## Homo sapiens UDP-glucuronosyltransferase 1A7 (UGT1A7) [Q9HAW7]

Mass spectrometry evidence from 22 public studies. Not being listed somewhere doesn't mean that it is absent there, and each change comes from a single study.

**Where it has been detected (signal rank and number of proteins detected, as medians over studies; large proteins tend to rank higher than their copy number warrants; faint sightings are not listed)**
- cervical squamous cell carcinoma cells — no. 450 of 6300 (1 study)
- HepaRG cells — no. 550 of 2200 (2 studies, 430 to 660)
- primary hepatocytes — no. 490 of 1600 (1 study)
- esophagus — no. 800 of 3900 (2 studies, 310 to 1300)
- liver — no. 1500 of 4900 (6 studies, 260 to 2800)
- oral squamous cell carcinoma — no. 1800 of 4600 (1 study)
- RCC4 cells — no. 2700 of 6300 (1 study)
- SW1463 cells — no. 3300 of 8600 (1 study)
- stratum corneum — no. 2300 of 3500 (1 study)
- A549-ACE2 cells (Homo sapiens with Severe acute respiratory syndrome coronavirus 2) — no. 3900 of 6300 (1 study)
- A549-ACE2 cells — no. 3900 of 6300 (1 study)
- head and neck squamous cell carcinoma tumor — no. 5100 of 9200 (1 study)

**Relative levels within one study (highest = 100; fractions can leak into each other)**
- HuH-1 cells 100, SNU-387 cells 88, PLC/PRF/5 cells 1, Hep3B cells 1, down to PH5CH hepatocytes 1
- HuH-1 cells 100, SNU-387 cells 87, PLC/PRF/5 cells 1, Hep3B cells 1, down to PH5CH cells 1

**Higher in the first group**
- gefitinib-resistant HCC827/GR vs parental HCC827 — human HCC827 lung adenocarcinoma cells — quantified only in GR resistant (n=3)
- squamous cell carcinoma vs adenocarcinoma — early-stage non-small cell lung cancer tumours — 1.7-fold (n=32)

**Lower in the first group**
- term vs second trimester gestation — extracellular vesicles isolated from human amniotic fluid — 4.1-fold (n=6)
- hepatocellular carcinoma tumor vs adjacent non-tumor tissue — liver tissue from patients with hepatocellular carcinoma — 2.8-fold (n=124)